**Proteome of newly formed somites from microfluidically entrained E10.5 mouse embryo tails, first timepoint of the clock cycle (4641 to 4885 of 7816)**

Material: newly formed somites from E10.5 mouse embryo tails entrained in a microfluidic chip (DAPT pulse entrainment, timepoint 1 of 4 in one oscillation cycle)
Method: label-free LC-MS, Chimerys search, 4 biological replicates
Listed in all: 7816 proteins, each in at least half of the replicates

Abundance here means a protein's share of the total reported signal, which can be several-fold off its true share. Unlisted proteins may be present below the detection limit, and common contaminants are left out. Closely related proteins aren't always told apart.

Elmod2 (ELMO domain-containing protein 2): 8.8 ppm; Zmat5 (Zinc finger matrin-type protein 5): 8.8 ppm; Dll3 (Delta-like protein 3): 8.8 ppm; Sdf4 (45 kDa calcium-binding protein): 8.8 ppm; Clasrp (CLK4-associating serine/arginine rich protein): 8.8 ppm; Sec24d (Sec24 related gene family, member D (S. cerevisiae)): 8.8 ppm; Znf618 (Zinc finger protein 618): 8.8 ppm; Csad (Cysteine sulfinic acid decarboxylase): 8.7 ppm; Kif3b (Kinesin-like protein): 8.7 ppm; Tro (Tro protein): 8.7 ppm; Cyhr1 (Cysteine and histidine-rich protein 1): 8.7 ppm; Rab22a (Ras-related protein Rab-22A): 8.7 ppm; Exoc6b (Exocyst complex component 6B): 8.7 ppm; Znf503 (Zinc finger protein 503): 8.7 ppm; Frmd8 (FERM domain-containing protein 8): 8.7 ppm; Use1 (Vesicle transport protein USE1): 8.7 ppm; Rad51ap1 (RAD51-associated protein 1): 8.7 ppm; Gins2 (DNA replication complex GINS protein PSF2): 8.7 ppm; Fbxo5 (F-box only protein 5): 8.7 ppm; Elavl2 (ELAV-like protein): 8.7 ppm; Mrpl35 (Large ribosomal subunit protein bL35m): 8.6 ppm; Mpp2 (MAGUK p55 subfamily member 2): 8.6 ppm; Chm (Rab proteins geranylgeranyltransferase component A 1): 8.6 ppm; Nr2f6 (Nuclear receptor subfamily 2 group F member 6): 8.6 ppm; Thg1l (Probable tRNA(His) guanylyltransferase): 8.6 ppm; Rabif (Guanine nucleotide exchange factor MSS4): 8.6 ppm.
Ei24 (Etoposide induced 2.4 mRNA): 8.6 ppm; Fxn (Frataxin): 8.6 ppm; Rps6kb1 (Ribosomal protein S6 kinase): 8.6 ppm; Arhgef17 (Rho guanine nucleotide exchange factor 17): 8.6 ppm; Hdgfl3 (Hepatoma-derived growth factor-related protein 3): 8.6 ppm; Cep350 (Centrosome-associated protein 350): 8.6 ppm; Cdyl (Chromodomain Y-like protein): 8.6 ppm; Dzip3 (E3 ubiquitin-protein ligase DZIP3): 8.6 ppm; Phf8 (Histone lysine demethylase PHF8): 8.6 ppm; Gadd45gip1 (Large ribosomal subunit protein mL64): 8.6 ppm; Sdc2 (Syndecan-2): 8.6 ppm; Kif16b (Kinesin superfamily protein 16B): 8.6 ppm; Rab11fip1 (Rab11 family-interacting protein 1): 8.6 ppm; Brd9 (Bromodomain-containing protein 9): 8.6 ppm; Shcbp1 (SHC SH2 domain-binding protein 1): 8.5 ppm; Fyco1 (FYVE and coiled-coil domain-containing protein 1): 8.5 ppm; Med16 (Mediator of RNA polymerase II transcription subunit 16): 8.5 ppm; Prdm10 (PR domain zinc finger protein 10): 8.5 ppm; Ddr1 (Receptor-like tyrosine kinase): 8.5 ppm; Mrps14 (Small ribosomal subunit protein uS14m): 8.5 ppm; Epc2 (Enhancer of polycomb homolog 2): 8.5 ppm; Sap30l (Histone deacetylase complex subunit SAP30L): 8.5 ppm; Stx18 (Syntaxin-18): 8.5 ppm; Paox (Peroxisomal N1-acetyl-spermine/spermidine): 8.4 ppm; Tceal5 (Transcription elongation factor A protein-like 5): 8.4 ppm; Derl1 (Derlin): 8.4 ppm.
Exoc2 (Exocyst complex component 2): 8.4 ppm; Pcgf2 (Polycomb group RING finger protein 2): 8.4 ppm; Ube4a (Ubiquitin conjugation factor E4 A): 8.4 ppm; Fmnl3 (Formin-like protein 3): 8.4 ppm; Trappc13 (Trafficking protein particle complex subunit 13): 8.4 ppm; Ogfod3 (2-oxoglutarate and iron-dependent oxygenase domain-containing protein 3): 8.4 ppm; Sipa1l3 (Signal-induced proliferation-associated 1-like protein 3): 8.4 ppm; Smap2 (Stromal membrane-associated protein 2): 8.4 ppm; Stx4 (Syntaxin-4): 8.4 ppm; Eml3 (Echinoderm microtubule-associated protein-like 3): 8.4 ppm; Kyat3 (Kynurenine--oxoglutarate transaminase 3): 8.4 ppm; Taf4 (TATA-box-binding protein-associated factor 4): 8.3 ppm; Nfx1 (Transcriptional repressor NF-X1): 8.3 ppm; Ajuba (LIM domain-containing protein ajuba): 8.3 ppm; Appbp2 (Amyloid protein-binding protein 2): 8.3 ppm; Fignl1 (Fidgetin-like protein 1): 8.3 ppm; Tubb2a (Tubulin beta-2A chain): 8.3 ppm; Acvr2b (Activin receptor type-2B): 8.3 ppm, found in 3 of 4; Osbpl6 (Oxysterol-binding protein-related protein 6): 8.3 ppm; Fbxl20 (F-box/LRR-repeat protein 20): 8.3 ppm; Trmu (Mitochondrial tRNA-specific 2-thiouridylase 1): 8.3 ppm; Rab9 (MCG116026, isoform CRA_a): 8.3 ppm; Fcho2 (F-BAR domain only protein 2): 8.3 ppm; Znf451 (E3 SUMO-protein ligase ZNF451): 8.3 ppm; Ska2 (SKA complex subunit 2): 8.3 ppm; Mettl2 (tRNA N(3)-cytidine methyltransferase METTL2): 8.3 ppm.
Rlf (Rearranged L-myc fusion sequence): 8.3 ppm; Sash1 (SAM and SH3 domain-containing protein 1): 8.3 ppm; Pcdh19 (Protocadherin-19): 8.3 ppm; Trim44 (Tripartite motif-containing protein 44): 8.3 ppm; Eif2ak4 (eIF-2-alpha kinase GCN2): 8.3 ppm; Gap43 (Neuromodulin): 8.2 ppm; Jagn1 (Protein jagunal homolog 1): 8.2 ppm; Vkorc1l1 (Vitamin K epoxide reductase complex subunit 1-like protein 1): 8.2 ppm; Dna2 (DNA replication ATP-dependent helicase/nuclease DNA2): 8.2 ppm; Abcg2 (ATP-binding cassette sub-family G member 2): 8.2 ppm; Erf (ETS domain-containing transcription factor ERF): 8.2 ppm; Hsd17b8 ((3R)-3-hydroxyacyl-CoA dehydrogenase): 8.2 ppm; Wdr59 (WD repeat-containing protein 59): 8.2 ppm; Habp4 (Intracellular hyaluronan-binding protein 4): 8.2 ppm; Gtf2h2 (General transcription factor II H, polypeptide 2, isoform CRA_a): 8.2 ppm; Txnrd3 (Thioredoxin reductase 3): 8.2 ppm; Sipa1 (Signal-induced proliferation-associated protein 1): 8.2 ppm; S100a13 (Protein S100-A13): 8.2 ppm; Dhx40 (Probable ATP-dependent RNA helicase DHX40): 8.2 ppm; Selenon (Selenoprotein N): 8.2 ppm; Rasa3 (Putative uncharacterized protein): 8.2 ppm; Dhtkd1 (2-oxoadipate dehydrogenase complex component E1): 8.2 ppm; Eif1ad (Probable RNA-binding protein EIF1AD): 8.2 ppm; Trappc1 (Trafficking protein particle complex 1, isoform CRA_b): 8.2 ppm; Wdr62 (WD repeat-containing protein 62): 8.1 ppm; Nf1 (Neurofibromin): 8.1 ppm.
Septin10 (Septin 10): 8.1 ppm; Tdg (G/T mismatch-specific thymine DNA glycosylase): 8.1 ppm; Yrdc (Threonylcarbamoyl-AMP synthase): 8.1 ppm; Dennd5b (DENN domain-containing protein 5B): 8.1 ppm; Xpc (DNA repair protein complementing XP-C cells homolog): 8.1 ppm; Ikbip (Inhibitor of nuclear factor kappa-B kinase-interacting protein): 8.1 ppm; Rbmx2 (RNA-binding motif protein, X-linked 2): 8.1 ppm; Alms1 (Alstrom syndrome protein 1 homolog): 8.1 ppm; Gon4l (GON-4-like protein): 8.1 ppm; Znf593 (Zinc finger protein 593): 8.1 ppm; Llph: 8.1 ppm; Tmem14c (Transmembrane protein 14C): 8.1 ppm; Man1c1 (alpha-1,2-Mannosidase): 8.1 ppm; Tdp2 (Tyrosyl-DNA phosphodiesterase 2): 8.1 ppm; Vamp7 (Vesicle-associated membrane protein 7): 8.1 ppm; Rhob (Rho-related GTP-binding protein RhoB): 8.1 ppm; Pik3r1 (Phosphatidylinositol 3-kinase regulatory subunit alpha): 8.1 ppm; Lyrm2 (LYR motif-containing protein 2): 8 ppm; Rnpc3 (RNA-binding region-containing protein 3): 8 ppm; Tprg1l (Tumor protein p63-regulated gene 1-like protein): 8 ppm; Slc7a1 (High affinity cationic amino acid transporter 1): 8 ppm; Hspa4l (Heat shock 70 kDa protein 4L): 8 ppm; Kgd4 (Alpha-ketoglutarate dehydrogenase component 4): 8 ppm; Wdfy3 (WD repeat and FYVE domain-containing protein 3): 8 ppm; Dph7 (Diphthine methyltransferase): 8 ppm; Timp3 (Metalloproteinase inhibitor 3): 8 ppm.
Pms2 (Mismatch repair endonuclease PMS2): 8 ppm; Q8C5K5 (Uncharacterized protein CXorf38 homolog): 7.9 ppm; Fignl2 (Fidgetin-like protein 2): 7.9 ppm; Itm2b (Integral membrane protein 2B): 7.9 ppm; Hax1 (HCLS1-associated protein X-1): 7.9 ppm; Uck1 (Uridine kinase): 7.9 ppm; Xrcc4 (DNA repair protein XRCC4): 7.9 ppm; Gabarap (Gamma-aminobutyric acid receptor associated protein, isoform CRA_c): 7.9 ppm; Nubp1 (Cytosolic Fe-S cluster assembly factor NUBP1): 7.9 ppm; Ero1b (ERO1-like beta (S. cerevisiae)): 7.9 ppm; Atg3 (Ubiquitin-like-conjugating enzyme ATG3): 7.9 ppm; Ikbkg (Inhibitor of kappaB kinase gamma): 7.9 ppm; Brpf1 (Peregrin): 7.9 ppm; Cap2 (Adenylyl cyclase-associated protein 2): 7.9 ppm; Med29 (Mediator of RNA polymerase II transcription subunit 29): 7.9 ppm; Prdm2 (PR domain-containing 2, with ZNF domain): 7.9 ppm; Lactb (Lactamase, beta): 7.9 ppm; Dpm3 (Dolichol-phosphate mannosyltransferase subunit 3): 7.8 ppm; Kdm6a (Lysine-specific demethylase 6A): 7.8 ppm; Washc3 (WASH complex subunit 3): 7.8 ppm; Slc38a2 (Sodium-coupled neutral amino acid symporter 2): 7.8 ppm; Trim2 (Tripartite motif-containing protein 2): 7.8 ppm; Asf1a (Histone chaperone ASF1A): 7.8 ppm; Gid8 (Glucose-induced degradation protein 8 homolog): 7.8 ppm; Gnai1 (Guanine nucleotide-binding protein G(i) subunit alpha-1): 7.8 ppm; Ppp2r2d (Serine/threonine-protein phosphatase 2A 55 kDa regulatory subunit B delta isoform): 7.8 ppm.
Asb3 (Ankyrin repeat and SOCS box protein 3): 7.8 ppm; Atf7 (Activating transcription factor 7, isoform CRA_a): 7.8 ppm; Stx8 (Syntaxin-8): 7.8 ppm; Zcchc9 (Zinc finger CCHC domain-containing protein 9): 7.8 ppm; Qsox2 (Sulfhydryl oxidase 2): 7.8 ppm; Znf608 (Zinc finger protein 608): 7.8 ppm; Ndrg2 (Protein NDRG2): 7.8 ppm; Zbtb8os (Protein archease): 7.8 ppm; Rnf14 (E3 ubiquitin-protein ligase RNF14): 7.8 ppm; Txn2 (Thioredoxin, mitochondrial): 7.8 ppm; Slc27a4 (Long-chain fatty acid transport protein 4): 7.8 ppm; Pcgf6 (Polycomb group RING finger protein 6): 7.8 ppm; Kxd1 (KxDL motif-containing protein 1): 7.8 ppm; Ankrd10 (Ankyrin repeat domain-containing protein 10): 7.8 ppm; Ypel5 (Protein yippee-like 5): 7.8 ppm; Tspan31 (Tetraspanin-31): 7.7 ppm; Daam2 (Disheveled-associated activator of morphogenesis 2): 7.7 ppm; Tango6 (Transport and Golgi organization protein 6 homolog): 7.7 ppm; Tenm3 (Odd Oz/ten-m homolog 3 (Drosophila)): 7.7 ppm; Agpat1 (1-acyl-sn-glycerol-3-phosphate acyltransferase): 7.7 ppm; Tgfb2 (Transforming growth factor beta-2): 7.7 ppm; Tcf15 (Transcription factor 15): 7.7 ppm; Ptprg (Receptor-type tyrosine-protein phosphatase gamma): 7.7 ppm; Enoph1 (Enolase-phosphatase E1): 7.7 ppm; Mief1 (Smith-Magenis syndrome chromosome region, candidate 7-like (Human)): 7.7 ppm; 5730455P16Rik (RIKEN cDNA 5730455P16 gene): 7.7 ppm.
Ddx55 (ATP-dependent RNA helicase DDX55): 7.7 ppm; Timm21 (Mitochondrial import inner membrane translocase subunit Tim21): 7.7 ppm; Natd1 (Protein NATD1): 7.7 ppm; Cbr4 (3-oxoacyl-[acyl-carrier-protein] reductase): 7.7 ppm; Akt1s1 (Proline-rich AKT1 substrate 1): 7.7 ppm; Tlk1 (Serine/threonine-protein kinase tousled-like 1): 7.7 ppm; Taf3 (TAF3 RNA polymerase II, TATA box binding protein (TBP)-associated factor): 7.6 ppm; Mrpl55 (Large ribosomal subunit protein mL55): 7.6 ppm; Cst3 (Cystatin-C): 7.6 ppm; Fhip2b (FHF complex subunit HOOK-interacting protein 2B): 7.6 ppm; Dis3l (DIS3-like exonuclease 1): 7.6 ppm; Lzts2 (Leucine zipper putative tumor suppressor 2): 7.6 ppm; 1810009N02Rik (Uncharacterized protein): 7.6 ppm; Nkap (NF-kappa-B-activating protein): 7.6 ppm; Wdr35 (WD repeat-containing protein 35): 7.6 ppm; Gemin8 (Gem-associated protein 8): 7.6 ppm; Stx7 (Syntaxin-7): 7.6 ppm; Auh (Methylglutaconyl-CoA hydratase, mitochondrial): 7.6 ppm; Gm49948 (Immunoglobulin superfamily member 5): 7.6 ppm; Iqgap3 (IQ motif-containing GTPase-activating protein 3): 7.6 ppm; Akap11 (A kinase (PRKA) anchor protein 11): 7.5 ppm; Trim25 (E3 ubiquitin/ISG15 ligase TRIM25): 7.5 ppm; Ube2d3 (Ubiquitin-conjugating enzyme E2 D3): 7.5 ppm; Cyth2 (Cytohesin-2): 7.5 ppm; Nkiras2 (NF-kappa-B inhibitor-interacting Ras-like protein 2): 7.5 ppm; Q91Z58 (Uncharacterized protein C6orf132 homolog): 7.5 ppm.
Zfp101 (Zinc finger protein 101): 7.5 ppm; Bnip2 (Putative uncharacterized protein): 7.5 ppm; Reln (Reelin): 7.5 ppm; Ppp2r5c (Serine/threonine-protein phosphatase 2A 56 kDa regulatory subunit gamma isoform): 7.5 ppm; Nuf2 (Kinetochore protein Nuf2): 7.5 ppm; Kirrel1 (Kin of IRRE-like protein 1): 7.5 ppm; Ndufaf4 (NADH dehydrogenase [ubiquinone] 1 alpha subcomplex assembly factor 4): 7.5 ppm; Dhrs13 (Dehydrogenase/reductase SDR family member 13): 7.5 ppm; Fbxo10 (F-box only protein 10): 7.5 ppm; Rin3 (Ras and Rab interactor 3): 7.5 ppm; Zfand5 (AN1-type zinc finger protein 5): 7.5 ppm; Braf (Serine/threonine-protein kinase B-raf): 7.5 ppm; Pop4 (Ribonuclease P protein subunit p29): 7.5 ppm; Pxylp1 (2-phosphoxylose phosphatase 1): 7.5 ppm; Cep135 (Centrosomal protein of 135 kDa): 7.5 ppm; Ano6 (Anoctamin-6): 7.4 ppm; Fra10ac1 (Protein FRA10AC1 homolog): 7.4 ppm; Timm10b (Mitochondrial import inner membrane translocase subunit Tim10 B): 7.4 ppm; Mettl5 (rRNA N(6)-adenosine-methyltransferase METTL5): 7.4 ppm; Anapc10 (Anaphase-promoting complex subunit 10): 7.4 ppm; Pf4 (C-X-C motif chemokine): 7.4 ppm; Trafd1 (TRAF-type zinc finger domain-containing protein 1): 7.4 ppm; Bcl9 (B-cell CLL/lymphoma 9 protein): 7.4 ppm; Fam133b (Protein FAM133B): 7.4 ppm; Dpp8 (Dipeptidyl peptidase 8): 7.4 ppm; Q3TQI7 (Splicing factor C9orf78 homolog): 7.4 ppm.
Ptprd (Receptor-type tyrosine-protein phosphatase delta): 7.4 ppm; Ptgs1 (Prostaglandin G/H synthase 1): 7.4 ppm; Dhrs7b (Dehydrogenase/reductase SDR family member 7B): 7.4 ppm; Stx6 (Putative uncharacterized protein): 7.4 ppm; Cnot4 (CCR4-NOT transcription complex subunit 4): 7.4 ppm; Snx30 (Sorting nexin-30): 7.4 ppm; Fn3krp (Ketosamine-3-kinase): 7.4 ppm; Tsc22d1 (TSC22 domain family protein 1): 7.4 ppm; Tmem245 (Transmembrane protein 245): 7.4 ppm; Prorsd1 (Prolyl-tRNA synthetase associated domain-containing protein 1): 7.4 ppm; Trim71 (E3 ubiquitin-protein ligase TRIM71): 7.4 ppm.